Protein abundance in hippocampal synaptosomes of wild-type mice on a regular diet (1 to 227 of 4997)

Synaptosomes are pinched-off, resealed nerve terminals that keep their synaptic vesicles, presynaptic mitochondria and often an attached postsynaptic density. Here they were enriched from mouse hippocampus by differential centrifugation and a sucrose density gradient. These wild-type mice fed a regular diet are the baseline in a study of how a high-fat diet and a high amyloid load affect insulin signalling at the synapse.

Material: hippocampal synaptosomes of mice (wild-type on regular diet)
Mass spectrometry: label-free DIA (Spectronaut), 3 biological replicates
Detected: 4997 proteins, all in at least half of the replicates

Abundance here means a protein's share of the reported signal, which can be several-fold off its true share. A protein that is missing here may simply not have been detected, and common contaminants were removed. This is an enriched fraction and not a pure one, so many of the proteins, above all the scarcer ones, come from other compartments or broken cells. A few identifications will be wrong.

| gene | protein id | description | abundance (ppm) |
| --- | --- | --- | --- |
| Tuba1b | P05213 | Tubulin alpha-1B chain | 25000 |
| Atp1a2 | Q6PIE5 | Sodium/potassium-transporting ATPase subunit alpha-2 | 21000 |
| Gapdh | P16858 | Glyceraldehyde-3-phosphate dehydrogenase | 18000 |
| Atp1b1 | P14094 | Sodium/potassium-transporting ATPase subunit beta-1 | 16000 |
| Atp5f1a | Q03265 | ATP synthase F(1) complex subunit alpha, mitochondrial | 13000 |
| Camk2a | P11798 | Calcium/calmodulin-dependent protein kinase type II subunit alpha | 12000 |
| Tubb4b | P68372 | Tubulin beta-4B chain | 12000 |
| Mdh2 | P08249 | Malate dehydrogenase, mitochondrial | 11000 |
| Slc25a5 | P51881 | ADP/ATP translocase 2 | 11000 |
| Actb | P60710 | Actin, cytoplasmic 1 | 10000 |
| Tubb2a | Q7TMM9 | Tubulin beta-2A chain | 9600 |
| Pkm | P52480 | Pyruvate kinase PKM | 9400 |
| Mdh1 | P14152 | Malate dehydrogenase, cytoplasmic | 7000 |
| Ckb | Q04447 | Creatine kinase B-type | 6700 |
| Vdac1 | Q60932 | Non-selective voltage-gated ion channel VDAC1 | 6000 |
| Dpysl2 | O08553 | Dihydropyrimidinase-related protein 2 | 5900 |
| Stxbp1 | O08599 | Syntaxin-binding protein 1 | 5800 |
| Atp5f1b | P56480 | ATP synthase F(1) complex catalytic subunit beta, mitochondrial | 5800 |
| Eno1 | P17182 | Alpha-enolase | 5700 |
| Gnao1 | P18872 | Guanine nucleotide-binding protein G(o) subunit alpha | 5500 |
| Gnb1 | P62874 | Guanine nucleotide-binding protein G(I)/G(S)/G(T) subunit beta-1 | 5300 |
| Cox6b1 | P56391 | Cytochrome c oxidase subunit 6B1 | 5300 |
| Rab3a | P63011 | Ras-related protein Rab-3A | 5200 |
| Cfl1 | P18760 | Cofilin-1 | 5200 |
| Cltc | Q68FD5 | Clathrin heavy chain 1 | 5100 |
| Tuba4a | P68368 | Tubulin alpha-4A chain | 5100 |
| Atp1a1 | Q8VDN2 | Sodium/potassium-transporting ATPase subunit alpha-1 | 5000 |
| Hk1 | P17710 | Hexokinase-1 | 4900 |
| Tubb5 | P99024 | Tubulin beta-5 chain | 4800 |
| Syn1 | O88935 | Synapsin-1 | 4800 |
| Aldoa | P05064 | Fructose-bisphosphate aldolase A | 4800 |
| Hspa8 | P63017 | Heat shock cognate 71 kDa protein | 4700 |
| Slc1a2 | P43006 | Excitatory amino acid transporter 2 | 4500 |
| Basp1 | Q91XV3 | Brain acid soluble protein 1 | 4500 |
| Cox4i1 | P19783 | Cytochrome c oxidase subunit 4 isoform 1, mitochondrial | 4400 |
| Ywhab | Q9CQV8 | 14-3-3 protein beta/alpha | 4400 |
| Ckmt1 | P30275 | Creatine kinase U-type, mitochondrial | 4400 |
| Thy1 | P01831 | Thy-1 membrane glycoprotein | 4200 |
| Dnm1 | P39053 | Dynamin-1 | 4200 |
| Hspa1b | P17879 | Heat shock 70 kDa protein 1B | 4100 |
| Atp1a3 | Q6PIC6 | Sodium/potassium-transporting ATPase subunit alpha-3 | 4100 |
| Calm1/Calm2/Calm3 | P0DP26 | Calmodulin-1 | 4100 |
| Slc25a3 | Q8VEM8 | Solute carrier family 25 member 3 | 4000 |
| Aco2 | Q99KI0 | Aconitate hydratase, mitochondrial | 4000 |
| Vamp2 | P63044 | Vesicle-associated membrane protein 2 | 3900 |
| Syp | Q62277 | Synaptophysin | 3900 |
| Slc17a7 | Q3TXX4 | Vesicular glutamate transporter 1 | 3800 |
| Syt1 | P46096 | Synaptotagmin-1 | 3700 |
| Cs | Q9CZU6 | Citrate synthase, mitochondrial | 3700 |
| Ldha | P06151 | L-lactate dehydrogenase A chain | 3600 |
| Prdx5 | P99029 | Peroxiredoxin-5, mitochondrial | 3400 |
| Hspe1 | Q64433 | 10 kDa heat shock protein, mitochondrial | 3400 |
| Vdac2 | Q60930 | Non-selective voltage-gated ion channel VDAC2 | 3400 |
| Snca | O55042 | Alpha-synuclein | 3300 |
| Dlat | Q8BMF4 | Dihydrolipoyllysine-residue acetyltransferase component of pyruvate dehydrogenase complex, mitochondrial | 3300 |
| Atp5po | Q9DB20 | ATP synthase peripheral stalk subunit OSCP, mitochondrial | 3300 |
| Atp6v1a | P50516 | V-type proton ATPase catalytic subunit A | 3200 |
| Actbl2 | Q8BFZ3 | Beta-actin-like protein 2 | 3200 |
| Tuba8 | Q9JJZ2 | Tubulin alpha-8 chain | 3000 |
| Syn2 | Q64332 | Synapsin-2 | 3000 |
| Slc25a4 | P48962 | ADP/ATP translocase 1 | 3000 |
| Sh3gl2 | Q62420 | Endophilin-A1 | 2900 |
| Sncb | Q91ZZ3 | Beta-synuclein | 2900 |
| Tpi1 | P17751 | Triosephosphate isomerase | 2800 |
| Ywhag | P61982 | 14-3-3 protein gamma | 2700 |
| Atp6v1b2 | P62814 | V-type proton ATPase subunit B, brain isoform | 2700 |
| Stx1b | P61264 | Syntaxin-1B | 2700 |
| Gnb2 | P62880 | Guanine nucleotide-binding protein G(I)/G(S)/G(T) subunit beta-2 | 2700 |
| Ywhaz | P63101 | 14-3-3 protein zeta/delta | 2600 |
| Sptbn1 | Q62261 | Spectrin beta chain, non-erythrocytic 1 | 2600 |
| Mal2 | Q8BI08 | Protein MAL2 | 2600 |
| Crmp1 | P97427 | Dihydropyrimidinase-related protein 1 | 2500 |
| Eno2 | P17183 | Gamma-enolase | 2500 |
| Hspa2 | P17156 | Heat shock-related 70 kDa protein 2 | 2400 |
| Uqcrc1 | Q9CZ13 | Cytochrome b-c1 complex subunit 1, mitochondrial | 2400 |
| Cox5a | P12787 | Cytochrome c oxidase subunit 5A, mitochondrial | 2400 |
| Cycs | P62897 | Cytochrome c, somatic | 2300 |
| Sptan1 | P16546 | Spectrin alpha chain, non-erythrocytic 1 | 2300 |
| Got2 | P05202 | Aspartate aminotransferase, mitochondrial | 2300 |
| Slc25a12 | Q8BH59 | Electrogenic aspartate/glutamate antiporter SLC25A12, mitochondrial | 2300 |
| Pgam1 | Q9DBJ1 | Phosphoglycerate mutase 1 | 2300 |
| Atp5pd | Q9DCX2 | ATP synthase peripheral stalk subunit d, mitochondrial | 2300 |
| Ppia | P17742 | Peptidyl-prolyl cis-trans isomerase A | 2200 |
| Cox6c | Q9CPQ1 | Cytochrome c oxidase subunit 6C | 2200 |
| Pacsin1 | Q61644 | Protein kinase C and casein kinase substrate in neurons protein 1 | 2200 |
| Haghl | Q9DB32 | Hydroxyacylglutathione hydrolase-like protein | 2200 |
| Uchl1 | Q9R0P9 | Ubiquitin carboxyl-terminal hydrolase isozyme L1 | 2200 |
| Ap2a1 | P17426 | AP-2 complex subunit alpha-1 | 2200 |
| Rac1 | P63001 | Ras-related C3 botulinum toxin substrate 1 | 2100 |
| Glul | P15105 | Glutamine synthetase | 2100 |
| Nptn | P97300 | Neuroplastin | 2000 |
| Ap2b1 | Q9DBG3 | AP-2 complex subunit beta | 2000 |
| Idh3a | Q9D6R2 | Isocitrate dehydrogenase [NAD] subunit alpha, mitochondrial | 2000 |
| Atp5f1d | Q9D3D9 | ATP synthase F(1) complex subunit delta, mitochondrial | 2000 |
| Sucla2 | Q9Z2I9 | Succinate--CoA ligase [ADP-forming] subunit beta, mitochondrial | 2000 |
| Atp6v0d1 | P51863 | V-type proton ATPase subunit d 1 | 2000 |
| Gnaq | P21279 | Guanine nucleotide-binding protein G(q) subunit alpha | 2000 |
| Ndufa4 | Q62425 | Cytochrome c oxidase subunit NDUFA4 | 1900 |
| Uqcrq | Q9CQ69 | Cytochrome b-c1 complex subunit 8 | 1900 |
| Got1 | P05201 | Aspartate aminotransferase, cytoplasmic | 1900 |
| Atp6v0a1 | Q9Z1G4 | V-type proton ATPase 116 kDa subunit a 1 | 1900 |
| Ldhb | P16125 | L-lactate dehydrogenase B chain | 1800 |
| Gpm6a | P35802 | Neuronal membrane glycoprotein M6-a | 1800 |
| Dnm3 | Q8BZ98 | Dynamin-3 | 1800 |
| Nsf | P46460 | Vesicle-fusing ATPase | 1800 |
| Pebp1 | P70296 | Phosphatidylethanolamine-binding protein 1 | 1800 |
| Atp5f1c | Q91VR2 | ATP synthase F(1) complex subunit gamma, mitochondrial | 1800 |
| Dlst | Q9D2G2 | Dihydrolipoyllysine-residue succinyltransferase component of 2-oxoglutarate dehydrogenase complex, mitochondrial | 1800 |
| Pdha1 | P35486 | Pyruvate dehydrogenase E1 component subunit alpha, somatic form, mitochondrial | 1700 |
| Cadm2 | Q8BLQ9 | Cell adhesion molecule 2 | 1700 |
| Ywhae | P62259 | 14-3-3 protein epsilon | 1700 |
| Ap2m1 | P84091 | AP-2 complex subunit mu | 1700 |
| Mtco2 | P00405 | Cytochrome c oxidase subunit 2 | 1700 |
| Rps27a | P62983 | Ubiquitin-ribosomal protein eS31 fusion protein | 1700 |
| Ndufs1 | Q91VD9 | NADH-ubiquinone oxidoreductase 75 kDa subunit, mitochondrial | 1700 |
| Cyc1 | Q9D0M3 | Cytochrome c1, heme protein, mitochondrial | 1600 |
| Aldoc | P05063 | Fructose-bisphosphate aldolase C | 1600 |
| Uqcrfs1 | Q9CR68 | Cytochrome b-c1 complex subunit Rieske, mitochondrial | 1600 |
| Cltb | Q6IRU5 | Clathrin light chain B | 1600 |
| Slc25a22 | Q9D6M3 | Mitochondrial glutamate carrier 1 | 1600 |
| Clta | O08585 | Clathrin light chain A | 1600 |
| Ncam1 | P13595 | Neural cell adhesion molecule 1 | 1600 |
| Hspd1 | P63038 | 60 kDa heat shock protein, mitochondrial | 1600 |
| Syt5 | Q9R0N5 | Synaptotagmin-5 | 1600 |
| Cntn1 | P12960 | Contactin-1 | 1600 |
| Tppp | Q7TQD2 | Tubulin polymerization-promoting protein | 1600 |
| Atp6v1e1 | P50518 | V-type proton ATPase subunit E 1 | 1500 |
| Ppp3ca | P63328 | Protein phosphatase 3 catalytic subunit alpha | 1500 |
| Pgk1 | P09411 | Phosphoglycerate kinase 1 | 1500 |
| Atp2b1 | G5E829 | Plasma membrane calcium-transporting ATPase 1 | 1500 |
| Mif | P34884 | Macrophage migration inhibitory factor | 1500 |
| Camk2b | P28652 | Calcium/calmodulin-dependent protein kinase type II subunit beta | 1500 |
| Tubb4a | Q9D6F9 | Tubulin beta-4A chain | 1500 |
| Snap25 | P60879 | Synaptosomal-associated protein 25 | 1500 |
| Tufm | Q8BFR5 | Elongation factor Tu, mitochondrial | 1500 |
| Cplx2 | P84086 | Complexin-2 | 1400 |
| Dld | O08749 | Dihydrolipoyl dehydrogenase, mitochondrial | 1400 |
| Atp1b2 | P14231 | Sodium/potassium-transporting ATPase subunit beta-2 | 1400 |
| Idh3g | P70404 | Isocitrate dehydrogenase [NAD] subunit gamma 1, mitochondrial | 1400 |
| Slc3a2 | P10852 | Amino acid transporter heavy chain SLC3A2 | 1400 |
| Gnai1 | B2RSH2 | Guanine nucleotide-binding protein G(i) subunit alpha-1 | 1400 |
| Slc1a3 | P56564 | Excitatory amino acid transporter 1 | 1400 |
| Actg1 | P63260 | Actin, cytoplasmic 2 | 1400 |
| Tubb3 | Q9ERD7 | Tubulin beta-3 chain | 1300 |
| Nme2 | Q01768 | Nucleoside diphosphate kinase B | 1300 |
| Prdx1 | P35700 | Peroxiredoxin-1 | 1300 |
| Syngr1 | O55100 | Synaptogyrin-1 | 1300 |
| Atp2b2 | Q9R0K7 | Plasma membrane calcium-transporting ATPase 2 | 1300 |
| Uqcrc2 | Q9DB77 | Cytochrome b-c1 complex subunit 2, mitochondrial | 1300 |
| Snap91 | Q61548 | Clathrin coat assembly protein AP180 | 1300 |
| Atp5me | Q06185 | ATP synthase F(0) complex subunit e, mitochondrial | 1200 |
| Cox5b | P19536 | Cytochrome c oxidase subunit 5B, mitochondrial | 1200 |
| Amph | Q7TQF7 | Amphiphysin | 1200 |
| Prdx6 | O08709 | Peroxiredoxin-6 | 1200 |
| Gstm1 | P10649 | Glutathione S-transferase Mu 1 | 1200 |
| Ndufa13 | Q9ERS2 | NADH dehydrogenase [ubiquinone] 1 alpha subcomplex subunit 13 | 1200 |
| Pdhb | Q9D051 | Pyruvate dehydrogenase E1 component subunit beta, mitochondrial | 1200 |
| Stx1a | O35526 | Syntaxin-1A | 1200 |
| Pcp4 | P63054 | Calmodulin regulator protein PCP4 | 1200 |
| Rab3d | P35276 | Ras-related protein Rab-3D | 1100 |
| Phf24 | Q80TL4 | PHD finger protein 24 | 1100 |
| Uqcrh | P99028 | Cytochrome b-c1 complex subunit 6, mitochondrial | 1100 |
| Fabp3 | P11404 | Fatty acid-binding protein, heart | 1100 |
| Sv2a | Q9JIS5 | Synaptic vesicle glycoprotein 2A | 1100 |
| Sod2 | P09671 | Superoxide dismutase [Mn], mitochondrial | 1100 |
| Ndrg2 | Q9QYG0 | Protein NDRG2 | 1100 |
| Mapt | P10637 | Microtubule-associated protein tau | 1100 |
| Gdi2 | Q61598 | Rab GDP dissociation inhibitor beta | 1100 |
| Syngr3 | Q8R191 | Synaptogyrin-3 | 1100 |
| Slc25a11 | Q9CR62 | Mitochondrial 2-oxoglutarate/malate carrier protein | 1100 |
| Mbp | P04370 | Myelin basic protein | 1100 |
| Map6 | Q7TSJ2 | Microtubule-associated protein 6 | 1100 |
| Suclg1 | Q9WUM5 | Succinate--CoA ligase [ADP/GDP-forming] subunit alpha, mitochondrial | 1100 |
| Lsamp | Q8BLK3 | Limbic system-associated membrane protein | 1100 |
| Ccdc51 | Q3URS9 | Mitochondrial potassium channel | 1000 |
| Coro1a | O89053 | Coronin-1A | 1000 |
| Ina | P46660 | Alpha-internexin | 1000 |
| Sfxn3 | Q91V61 | Sideroflexin-3 | 1000 |
| Ppp2r1a | Q76MZ3 | Serine/threonine-protein phosphatase 2A 65 kDa regulatory subunit A alpha isoform | 1000 |
| Nfasc | Q810U3 | Neurofascin | 1000 |
| Dynll1 | P63168 | Dynein light chain 1, cytoplasmic | 1000 |
| Glud1 | P26443 | Glutamate dehydrogenase 1, mitochondrial | 1000 |
| Uqcrb | Q9D855 | Cytochrome b-c1 complex subunit 7 | 1000 |
| Bin1 | O08539 | Myc box-dependent-interacting protein 1 | 1000 |
| Atp5mf | P56135 | ATP synthase F(0) complex subunit f, mitochondrial | 1000 |
| Nipsnap1 | O55125 | Protein NipSnap homolog 1 | 970 |
| Mapk1 | P63085 | Mitogen-activated protein kinase 1 | 970 |
| Atp6v1h | Q8BVE3 | V-type proton ATPase subunit H | 970 |
| Ddah1 | Q9CWS0 | N(G),N(G)-dimethylarginine dimethylaminohydrolase 1 | 950 |
| Ogdh | Q60597 | 2-oxoglutarate dehydrogenase complex component E1 | 950 |
| Ap2s1 | P62743 | AP-2 complex subunit sigma | 930 |
| Ndufs3 | Q9DCT2 | NADH dehydrogenase [ubiquinone] iron-sulfur protein 3, mitochondrial | 920 |
| Rab11b | P46638 | Ras-related protein Rab-11B | 900 |
| Napb | P28663 | Beta-soluble NSF attachment protein | 900 |
| Ndufv1 | Q91YT0 | NADH dehydrogenase [ubiquinone] flavoprotein 1, mitochondrial | 900 |
| Sod1 | P08228 | Superoxide dismutase [Cu-Zn] | 900 |
| Gria2 | P23819 | Glutamate receptor 2 | 900 |
| Gda | Q9R111 | Guanine deaminase | 890 |
| Gng2 | P63213 | Guanine nucleotide-binding protein G(I)/G(S)/G(O) subunit gamma-2 | 890 |
| Ndufa10 | Q99LC3 | NADH dehydrogenase [ubiquinone] 1 alpha subcomplex subunit 10, mitochondrial | 890 |
| Aldh5a1 | Q8BWF0 | Succinate-semialdehyde dehydrogenase, mitochondrial | 890 |
| Hpcal4 | Q8BGZ1 | Hippocalcin-like protein 4 | 880 |
| Sdhb | Q9CQA3 | Succinate dehydrogenase [ubiquinone] iron-sulfur subunit, mitochondrial | 880 |
| Syngap1 | F6SEU4 | Ras/Rap GTPase-activating protein SynGAP | 880 |
| Dpysl3 | Q62188 | Dihydropyrimidinase-related protein 3 | 870 |
| Synj1 | Q8CHC4 | Synaptojanin-1 | 870 |
| Necap1 | Q9CR95 | Adaptin ear-binding coat-associated protein 1 | 860 |
| Immt | Q8CAQ8 | MICOS complex subunit Mic60 | 860 |
| Dlg4 | Q62108 | Disks large homolog 4 | 850 |
| Atp6v1d | P57746 | V-type proton ATPase subunit D | 850 |
| Gls | D3Z7P3 | Glutaminase kidney isoform, mitochondrial | 850 |
| Arpc1a | Q9R0Q6 | Actin-related protein 2/3 complex subunit 1A | 840 |
| Mtch2 | Q791V5 | Mitochondrial carrier homolog 2 | 830 |
| Ahcyl1 | Q80SW1 | S-adenosylhomocysteine hydrolase-like protein 1 | 830 |
| Uba1 | Q02053 | Ubiquitin-like modifier-activating enzyme 1 | 830 |
| Atp5pf | P97450 | ATP synthase peripheral stalk subunit F6, mitochondrial | 830 |
| Hsp90aa1 | P07901 | Heat shock protein HSP 90-alpha | 830 |
| Dstn | Q9R0P5 | Destrin | 810 |
| Vdac3 | Q60931 | Non-selective voltage-gated ion channel VDAC3 | 810 |
| Atp6v1g2 | Q9WTT4 | V-type proton ATPase subunit G 2 | 800 |
| Ap2a2 | P17427 | AP-2 complex subunit alpha-2 | 800 |
| Gpm6b | P35803 | Neuronal membrane glycoprotein M6-b | 800 |
| Fh | P97807 | Fumarate hydratase, mitochondrial | 800 |
| Rhob | P62746 | Rho-related GTP-binding protein RhoB | 800 |
| Hsp90ab1 | P11499 | Heat shock protein HSP 90-beta | 790 |
| Gap43 | P06837 | Neuromodulin | 790 |
| Ank2 | Q8C8R3 | Ankyrin-2 | 790 |

Synaptic vesicle and release proteins such as synapsin-1, Munc18-1 (Stxbp1), Rab3a, VAMP2, synaptophysin, synaptotagmin-1 and the vesicular glutamate transporter VGLUT1 rank high, as does CaMKII alpha. Mitochondrial proteins (ATP synthase subunits, malate dehydrogenase 2, VDAC1, the ADP/ATP translocase) are also prominent, which fits the mitochondria carried inside nerve terminals. The astrocytic Na/K-ATPase alpha-2 and glutamate transporter EAAT2 (Slc1a2) are also near the top, showing that the preparation carries glial membranes along with nerve terminals.